== Plasma lipids of children with juvenile idiopathic arthritis after three months of methotrexate (positive-ion lipidomics) ==

Blood plasma was taken from children with juvenile idiopathic arthritis, a chronic childhood inflammatory joint disease, at a routine visit three months after starting weekly methotrexate. Methotrexate is an antifolate that is used at low doses as a disease-modifying anti-rheumatic drug, and it was given with daily folic acid. NSAIDs and low-dose steroids were allowed alongside. Lipids were extracted from the plasma and measured by reversed-phase liquid chromatography–mass spectrometry in positive-ion mode.

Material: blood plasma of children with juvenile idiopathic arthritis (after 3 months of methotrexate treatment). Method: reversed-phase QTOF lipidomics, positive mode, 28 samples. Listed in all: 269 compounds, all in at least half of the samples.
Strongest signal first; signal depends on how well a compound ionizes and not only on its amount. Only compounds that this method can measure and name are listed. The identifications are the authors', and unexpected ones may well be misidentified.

PC 34:2; PC 36:2; TG 52:3; PC 34:1; PC 36:4; TG 52:2; PC 36:3; PC 38:4; PC 38:6; SM 34:1;O2; TG 52:4; TG 54:3; TG 54:4; TG 50:2.
LPC 16:0; TG 54:5; TG 50:1; PC 38:5; SM 36:2;O2; LPC 18:2; PC 36:1; CE 18:2; TG 50:3; Cholesterol; TG 48:1; LPC 18:0; SM 40:1;O2; SM 42:2;O2.
TG 54:6; PC 34:3; TG 54:2; PC 40:6; PC 40:5; LPC 18:1; PC 32:1; PC 32:0; SM 42:3;O2; SM 36:1;O2; SM 40:2;O2; TG 52:1; TG 56:6; PC P-36:3 or PC O-36:4.
PC 35:2; TG 52:5; PC P-36:4 or PC O-36:5; TG 48:2; PC 30:0; PC P-38:4 or PC O-38:5; TG 56:5; SM 34:2;O2; TG 56:7; SM 42:1;O2; PC 36:5; SM 38:1;O2; PC 40:7; TG 48:0.
PC P-34:2 or PC O-34:3; GlcCer 34:1;O2; TG 50:4; TG 56:4; SM 32:1;O2; TG 46:0; PC O-38:4; SM 41:1;O2; LPC 20:4; PE O-38:5; CE 20:4; PC P-34:1 or PC O-34:2; PC O-34:1; SM 41:2;O2.
PE 38:4; SM 38:2;O2; TG 48:3; TG 46:1; TG 54:7; PC 32:2; TG 51:2; Cer 18:1;O2/24:0; PC 33:2; PC P-38:5 or PC O-38:6; TG 53:3; SM 34:0;O2; SM 33:1;O2; TG 51:3.
PC O-36:3; PE 36:2; TG 56:8; PC 34:0; PE O-36:5; PC 40:4; PC 33:1; TG 53:4; PC 35:3; SM 39:1;O2; TG 46:2; TG 54:1; PC O-32:0; PC 38:2.
PC 35:1; Cer 42:2;O2; PE P-38:5 or PE O-38:6; TG 53:2; PC P-36:1 or PC O-36:2; PC P-38:6 or PC O-38:7; CE 18:1; LPC 20:3; PC P-38:3 or PC O-38:4: found in 27 of 28; PC 37:4: found in 27 of 28; PC O-32:1; Cer 40:1;O2; TG 49:1; LPC 16:1.
TG 49:2; PC P-36:2 or PC O-36:3; TG 44:0; Cer 41:1;O2; TG 52:6; PC P-40:4 or PC O-40:5; TG 56:3; TG 44:1; TG 51:4; TG 56:1; PE O-36:3; TG 51:1; PC 34:4; TG 48:4.
DG 36:3; PE 34:2; PC P-40:6 or PC O-40:7; TG 50:5; PC P-44:4 or PC O-44:5; LPC 14:0; CE 18:3; PC 37:2; TG 58:2; TG 56:2; PC 37:5; SM 37:1;O2; PC 35:4; PE 36:4.
PC 39:6; Cer 34:1;O2; PC P-36:5 or PC O-36:6; PC P-42:4 or PC O-42:5; SM 36:0;O2; PE 36:1; LPC O-16:0; CAR 18:1; TG 58:9; PC P-42:5 or PC O-42:6; TG 46:3; PC 37:3; PC 33:0; PE P-40:5 or PE O-40:6.
PE 38:6; LPC 22:6; PC P-40:3 or PC O-40:4; CE 22:6; PE P-40:4 or PE O-40:5; LPE 18:2; PC 40:8; PC 16:0_9:0;CHO; TG 58:8; PC P-40:5 or PC O-40:6; PE P-36:1 or PE O-36:2; TG 42:0; CAR 18:2; PC 31:0.
CAR 16:0; PC P-32:1 or PC O-32:2; TG 44:2; GlcCer 42:1;O2; CE 20:3; PC P-38:2 or PC O-38:3; LPC P-16:0 or LPC O-16:1; LPC 15:0; PE O-34:2; SM 32:2;O2; TG 58:6; SM 39:2;O2; SM 43:2;O2; TG 58:1.
PC O-36:1; TG 53:5; GlcCer 40:1;O2; PC O-34:0; TG 58:3; TG 58:0; TG 42:1; LPC P-18:0 or LPC O-18:1; SM 40:0;O2; GlcCer 42:2;O2; SM 36:3;O2; PC 38:7; CAR 10:1; LPC 18:3.
TG 49:3; CE 20:5; CAR 10:0; PC P-42:3 or PC O-42:4; TG 55:1; DG 36:2; TG 60:2; TG 53:1; LPE 18:0; PC 38:1; DG 36:4; PC 36:6; DG 34:1; PC 37:6.
PC 30:1; SM 30:1;O2; SM 38:0;O2; LPE 20:4: found in 27 of 28; PC 39:4; SM 43:1;O2; TG 60:3; PC O-33:1; CAR 12:1; LPC 22:5; LPC 20:2; TG 56:9; TG 57:2; LPC 20:0.
Cer 38:1;O2; LPC 20:1; TG 54:8; PC 28:0; Cer 36:1;O2; LPC 20:5; TG 58:10; CE 16:1; CAR 14:2; TG 55:3; TG 42:2; TG 60:1; DG 34:2: found in 27 of 28; TG 57:1.
PC 42:5; TG 58:5: found in 27 of 28; PC 42:10; TG 46:4; DG 34:0; SM 42:0;O2; TG 60:4; SM 44:2;O2; TG 55:2; TG 48:5; PC 42:6; TG 58:4; TG 59:2; TG 59:3.
PC 31:1; TG 62:2; TG 62:1; PC 36:0: found in 26 of 28; TG 62:3; DG 36:6; LacCer 18:1;O2/24:1; TG 64:2; TG 62:4; TG 64:3; DG 36:1: found in 25 of 28; PC 42:2; TG 64:4; PC 40:0.
PC 44:2: found in 27 of 28; PC 42:0: found in 26 of 28; DG 32:1: found in 17 of 28.

The list is led by phosphatidylcholines with common fatty acid combinations (PC 34:2, 36:2, 34:1, 36:4), by triacylglycerols around 52 carbons and by sphingomyelin 34:1. These are the main lipids of circulating lipoproteins. Signal strength differs between lipid classes, so the ranking compares how strongly each lipid was detected, not how much of it is present.